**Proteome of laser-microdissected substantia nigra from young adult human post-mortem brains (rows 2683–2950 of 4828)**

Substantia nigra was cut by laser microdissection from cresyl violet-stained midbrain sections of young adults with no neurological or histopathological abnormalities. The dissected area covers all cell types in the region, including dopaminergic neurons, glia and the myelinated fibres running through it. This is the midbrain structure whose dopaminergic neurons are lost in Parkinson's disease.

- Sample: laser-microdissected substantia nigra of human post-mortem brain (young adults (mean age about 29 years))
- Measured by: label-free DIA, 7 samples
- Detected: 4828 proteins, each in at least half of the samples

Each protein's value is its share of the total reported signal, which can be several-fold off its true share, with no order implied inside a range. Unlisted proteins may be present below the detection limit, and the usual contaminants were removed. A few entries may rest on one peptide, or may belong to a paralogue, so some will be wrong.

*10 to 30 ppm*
gene name	protein
AARSD1	Alanyl-tRNA editing protein Aarsd1
ABCB8	Mitochondrial potassium channel ATP-binding subunit
ABCF3	ATP-binding cassette sub-family F member 3
ABLIM2	Actin-binding LIM protein 2
ACSS3	Acyl-CoA synthetase short-chain family member 3, mitochondrial
ACY1	Aminoacylase-1
AGFG1	Arf-GAP domain and FG repeat-containing protein 1
AGPAT1	1-acyl-sn-glycerol-3-phosphate acyltransferase alpha
AGPS	Alkyldihydroxyacetonephosphate synthase, peroxisomal
AHNAK2	Protein AHNAK2
ALOX5AP	Arachidonate 5-lipoxygenase-activating protein
AMDHD2	N-acetylglucosamine-6-phosphate deacetylase
ANKH	Mineralization regulator ANKH
ANO3	Anoctamin-3
AP1S1	AP-1 complex subunit sigma-1A
AP3M1	AP-3 complex subunit mu-1
APRT	Adenine phosphoribosyltransferase
ARFGAP2	ADP-ribosylation factor GTPase-activating protein 2
ARFGEF1	Brefeldin A-inhibited guanine nucleotide-exchange protein 1
ARHGAP5	Rho GTPase-activating protein 5
ARMC10	Armadillo repeat-containing protein 10
ARPP19	cAMP-regulated phosphoprotein 19
ASL	Argininosuccinate lyase
ASPA	Aspartoacylase
ASTN1	Astrotactin-1
ASTN2	Astrotactin-2
ATG13	Autophagy-related protein 13
ATG4B	Cysteine protease ATG4B
ATG9A	Autophagy-related protein 9A
ATPAF2	ATP synthase mitochondrial F1 complex assembly factor 2
ATXN2	Ataxin-2
BABAM2	BRISC and BRCA1-A complex member 2
BAX	Apoptosis regulator BAX
BCL2L2-PABPN1	BCL2L2-PABPN1 readthrough
BCLAF1	Bcl-2-associated transcription factor 1
BMERB1	bMERB domain-containing protein 1
BNIP1	Vesicle transport protein SEC20
BPGM	Bisphosphoglycerate mutase
BTN2A1	Butyrophilin subfamily 2 member A1
CALCOCO1	Calcium-binding and coiled-coil domain-containing protein 1
CAMK1D	Calcium/calmodulin-dependent protein kinase type 1D
CAMSAP1	Calmodulin-regulated spectrin-associated protein 1
CAPNS2	Calpain small subunit 2
CAVIN1	Caveolae-associated protein 1
CC2D1A	Coiled-coil and C2 domain-containing protein 1A
CCDC92	Coiled-coil domain-containing protein 92
CCM2	Cerebral cavernous malformations 2 protein
CD55	Complement decay-accelerating factor
CDH11	Cadherin-11
CDH6	Cadherin-6
CEP170	Centrosomal protein of 170 kDa
CEPT1	Choline/ethanolaminephosphotransferase 1
CERS2	Ceramide synthase 2
CHM	Rab proteins geranylgeranyltransferase component A 1
CHMP2A	Charged multivesicular body protein 2a
CIAO2B	Cytosolic iron-sulfur assembly component 2B
CLCN3	H(+)/Cl(-) exchange transporter 3
CLCN4	H(+)/Cl(-) exchange transporter 4
CLDN5	Claudin-5
CLIP3	CAP-Gly domain-containing linker protein 3
CNN3	Calponin-3
COL6A1	Collagen alpha-1(VI) chain
COPE	Coatomer subunit epsilon
COPS6	COP9 signalosome complex subunit 6
COPS7B	COP9 signalosome complex subunit 7b
COQ3	Ubiquinone biosynthesis O-methyltransferase, mitochondrial
CYB5A	Cytochrome b5
CYB5R2	NADH-cytochrome b5 reductase 2
DAZAP1	DAZ-associated protein 1
DCAKD	Dephospho-CoA kinase domain-containing protein
DCC	Netrin receptor DCC
DDHD2	Triacylglycerol hydrolase DDHD2
DENND10P1/DENND10	Putative DENN domain-containing protein 10 B
DERL1	Derlin-1
DHX15	ATP-dependent RNA helicase DHX15
DLGAP4	Disks large-associated protein 4
DNAJC10	DnaJ homolog subfamily C member 10
DNASE2	Deoxyribonuclease-2-alpha
DNPEP	Aspartyl aminopeptidase
DPM1	Dolichol-phosphate mannosyltransferase subunit 1
DPP9	Dipeptidyl peptidase 9
DRG1	Developmentally-regulated GTP-binding protein 1
DTX3	Probable E3 ubiquitin-protein ligase DTX3
ECPAS	Proteasome adapter and scaffold protein ECM29
ECSIT	Evolutionarily conserved signaling intermediate in Toll pathway, mitochondrial
EIF2AK2	Interferon-induced, double-stranded RNA-activated protein kinase
EIF3G	Eukaryotic translation initiation factor 3 subunit G
EIF3L	Eukaryotic translation initiation factor 3 subunit L
ELFN2	Protein phosphatase 1 regulatory subunit 29
ELMO2	Engulfment and cell motility protein 2
ELMOD1	ELMO domain-containing protein 1
ERBB4	Receptor tyrosine-protein kinase erbB-4
ETF1	Eukaryotic peptide chain release factor subunit 1
EXOC2	Exocyst complex component 2
EXOC5	Exocyst complex component 5
EXOC7	Exocyst complex component 7
FAM98B	Protein FAM98B
FBXL18	F-box/LRR-repeat protein 18
FGFR3	Fibroblast growth factor receptor 3
FNBP1L	Formin-binding protein 1-like
FNTA	Protein farnesyltransferase/geranylgeranyltransferase type-1 subunit alpha
FUNDC1	FUN14 domain-containing protein 1
GALNT2	Polypeptide N-acetylgalactosaminyltransferase 2
GAN	Gigaxonin
GAS7	Growth arrest-specific protein 7
GBF1	Golgi-specific brefeldin A-resistance guanine nucleotide exchange factor 1
GDE1	Glycerophosphodiester phosphodiesterase 1
GFM2	Ribosome-releasing factor 2, mitochondrial
GFOD1	Glucose-fructose oxidoreductase domain-containing protein 1
GLB1	Beta-galactosidase
GMPPA	Mannose-1-phosphate guanylyltransferase regulatory subunit alpha
GMPS	GMP synthase [glutamine-hydrolyzing]
GPAA1	GPI-anchor transamidase component GPAA1
GPC5	Glypican-5
HACE1	E3 ubiquitin-protein ligase HACE1
HDAC6	Protein deacetylase HDAC6
HDGF	Hepatoma-derived growth factor
HECW2	E3 ubiquitin-protein ligase HECW2
HNRNPA3	Heterogeneous nuclear ribonucleoprotein A3
HNRNPUL2	Heterogeneous nuclear ribonucleoprotein U-like protein 2
HPCA	Neuron-specific calcium-binding protein hippocalcin
IDI1	Isopentenyl-diphosphate Delta-isomerase 1
IGFBP5	Insulin-like growth factor-binding protein 5
IGHV3OR16-12	Immunoglobulin heavy variable 3/OR16-12 (non-functional)
INF2	Inverted formin-2
IPO5	Importin-5
ITGB4	Integrin beta-4
JPT2	Jupiter microtubule associated homolog 2
KAZN	Kazrin
KCNA4	Potassium voltage-gated channel subfamily A member 4
KCNJ10	ATP-sensitive inward rectifier potassium channel 10
KCTD21	BTB/POZ domain-containing protein KCTD21
KIF3B	Kinesin-like protein KIF3B
KPNA6	Importin subunit alpha-7
LACTB	Serine beta-lactamase-like protein LACTB, mitochondrial
LAMTOR3	Ragulator complex protein LAMTOR3
LIN7B	Protein lin-7 homolog B
LMBRD2	G-protein coupled receptor-associated protein LMBRD2
LMCD1	LIM and cysteine-rich domains protein 1
LYZ	Lysozyme C
MAGED4	Melanoma-associated antigen D4
MANF	Mesencephalic astrocyte-derived neurotrophic factor
MAP7D2	MAP7 domain-containing protein 2
MARCHF5	E3 ubiquitin-protein ligase MARCHF5
MARS2	Methionine--tRNA ligase, mitochondrial
MECP2	Methyl-CpG-binding protein 2
METTL26	Methyltransferase-like 26
MIA3	Transport and Golgi organization protein 1 homolog
MOAP1	Modulator of apoptosis 1
MPP1	55 kDa erythrocyte membrane protein
MROH1	Maestro heat-like repeat-containing protein family member 1
MRPL11	Large ribosomal subunit protein uL11m
MRPL19	Large ribosomal subunit protein bL19m
MRPL2	Large ribosomal subunit protein uL2m
MRPL40	Large ribosomal subunit protein mL40
MRPL41	Large ribosomal subunit protein mL41
MRPL45	Large ribosomal subunit protein mL45
MRPL58	Large ribosomal subunit protein mL62
MRPS7	Small ribosomal subunit protein uS7m
MRPS9	Small ribosomal subunit protein uS9m
MTAP	S-methyl-5'-thioadenosine phosphorylase
MTM1	Myotubularin
MTMR2	Phosphatidylinositol-3,5-bisphosphate 3-phosphatase MTMR2
MTSS2	Protein MTSS 2
MXRA7	Matrix-remodeling-associated protein 7
MYH11	Myosin-11
NAE1	NEDD8-activating enzyme E1 regulatory subunit
NCKIPSD	NCK-interacting protein with SH3 domain
NDUFAF6	NADH dehydrogenase (ubiquinone) complex I, assembly factor 6
NDUFAF7	Protein arginine methyltransferase NDUFAF7, mitochondrial
NFU1	NFU1 iron-sulfur cluster scaffold homolog, mitochondrial
NIPSNAP3B	Protein NipSnap homolog 3B
NRXN2	Neurexin-2
NUDCD1	NudC domain-containing protein 1
NUDT16	U8 snoRNA-decapping enzyme
OCIAD2	OCIA domain-containing protein 2
OSBPL1A	Oxysterol-binding protein-related protein 1
OSBPL2	Oxysterol-binding protein-related protein 2
PAIP1	Polyadenylate-binding protein-interacting protein 1
PCSK2	Neuroendocrine convertase 2
PDPR	Pyruvate dehydrogenase phosphatase regulatory subunit, mitochondrial
PELO	Protein pelota homolog
PEX3	Peroxisomal biogenesis factor 3
PFDN2	Prefoldin subunit 2
PGAP1	GPI inositol-deacylase
PI4KB	Phosphatidylinositol 4-kinase beta
PICALM	Phosphatidylinositol-binding clathrin assembly protein
PKP4	Plakophilin-4
PLSCR4	Phospholipid scramblase 4
PMM1	Phosphomannomutase 1
PMVK	Phosphomevalonate kinase
PNPLA8	Calcium-independent phospholipase A2-gamma
PPIL3	Peptidyl-prolyl cis-trans isomerase-like 3
PPP1R14A	Protein phosphatase 1 regulatory subunit 14A
PPP6C	Serine/threonine-protein phosphatase 6 catalytic subunit
PRCP	Lysosomal Pro-X carboxypeptidase
PREX1	Phosphatidylinositol 3,4,5-trisphosphate-dependent Rac exchanger 1 protein
PRKCI	Protein kinase C iota type
PRODH	Proline dehydrogenase 1, mitochondrial
PRTFDC1	Phosphoribosyltransferase domain-containing protein 1
PRXL2B	Prostamide/prostaglandin F synthase
PSIP1	PC4 and SFRS1-interacting protein
PSMB4	Proteasome subunit beta type-4
PSME1	Proteasome activator complex subunit 1
PSPH	Phosphoserine phosphatase
PTEN	Phosphatidylinositol 3,4,5-trisphosphate 3-phosphatase and dual-specificity protein phosphatase PTEN
PTPRF	Receptor-type tyrosine-protein phosphatase F
PUF60	Poly(U)-binding-splicing factor PUF60
PYCR2	Pyrroline-5-carboxylate reductase 2
PYGL	Glycogen phosphorylase, liver form
RAB3B	Ras-related protein Rab-3B
RAB5B	Ras-related protein Rab-5B
RALB	Ras-related protein Ral-B
RAP1A	Ras-related protein Rap-1A
RASA1	Ras GTPase-activating protein 1
RETSAT	All-trans-retinol 13,14-reductase
RGS7BP	Regulator of G-protein signaling 7-binding protein
RIC8A	Chaperone Ric-8A
RNF126	E3 ubiquitin-protein ligase RNF126
RO60	RNA-binding protein RO60
ROMO1	Reactive oxygen species modulator 1
RPE	Ribulose-phosphate 3-epimerase
RPL21	Large ribosomal subunit protein eL21
RPL29	Large ribosomal subunit protein eL29
SCAMP2	Secretory carrier-associated membrane protein 2
SCIN	Scinderin
SCO2	Protein SCO2 homolog, mitochondrial
SEZ6L2	Seizure 6-like protein 2
SFT2D1	Vesicle transport protein SFT2A
SFXN4	Sideroflexin-4
SGSH	N-sulphoglucosamine sulphohydrolase
SHFL	Shiftless antiviral inhibitor of ribosomal frameshifting protein
SLC17A6	Vesicular glutamate transporter 2
SLC22A17	Solute carrier family 22 member 17
SMIM18	Small integral membrane protein 18
SMS	Spermine synthase
SNRPD2	Small nuclear ribonucleoprotein Sm D2
SNX17	Sorting nexin-17
SNX18	Sorting nexin-18
SORL1	Sortilin-related receptor
SPG7	Mitochondrial inner membrane m-AAA protease component paraplegin
SPTB	Spectrin beta chain, erythrocytic
SQOR	Sulfide:quinone oxidoreductase, mitochondrial
SRP14	Signal recognition particle 14 kDa protein
SSPN	Sarcospan
STAU1	Double-stranded RNA-binding protein Staufen homolog 1
STMN3	Stathmin-3
STRN3	Striatin-3
TACO1	Translational activator of cytochrome c oxidase 1
TDRKH	Tudor and KH domain-containing protein
THTPA	Thiamine-triphosphatase
TMEM178B	Transmembrane protein 178B
TMEM63C	Osmosensitive cation channel TMEM63C
TMX2	Thioredoxin-related transmembrane protein 2
TOMM34	Mitochondrial import receptor subunit TOM34
TOR1AIP2	Torsin-1A-interacting protein 2
TSNAX	Translin-associated protein X
TXNDC12	Thioredoxin domain-containing protein 12
TXNRD1	Thioredoxin reductase 1, cytoplasmic
UBA2	SUMO-activating enzyme subunit 2
UBLCP1	Ubiquitin-like domain-containing CTD phosphatase 1
VPS25	Vacuolar protein-sorting-associated protein 25
VPS33A	Vacuolar protein sorting-associated protein 33A
VTN	Vitronectin
WDFY1	WD repeat and FYVE domain-containing protein 1
WDR17	WD repeat-containing protein 17
WIPF2	WAS/WASL-interacting protein family member 2
ZNF326	DBIRD complex subunit ZNF326